## DHX9 – DEAH box protein 9, Canis lupus [E2RNT3]

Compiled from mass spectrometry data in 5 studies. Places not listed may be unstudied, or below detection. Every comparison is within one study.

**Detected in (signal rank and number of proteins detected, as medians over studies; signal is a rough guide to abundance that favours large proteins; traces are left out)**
  mammary tumor: rank 250 of 2000 (1 study)
  MDCK cells (Canis lupus familiaris with Influenza A virus): rank 320 of 1300 (1 study)
  endothelial colony-forming cells: rank 780 of 7200 (1 study)
  SI-6 cells (Canis lupus familiaris with Influenza A virus): rank 340 of 1300 (1 study)

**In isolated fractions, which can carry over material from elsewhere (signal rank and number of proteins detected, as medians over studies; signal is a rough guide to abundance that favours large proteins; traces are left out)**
  dog uterine stromal cells, extracellular vesicles: rank 430 of 2200 (1 study)
  ileum, mucus: rank 930 of 3100 (1 study)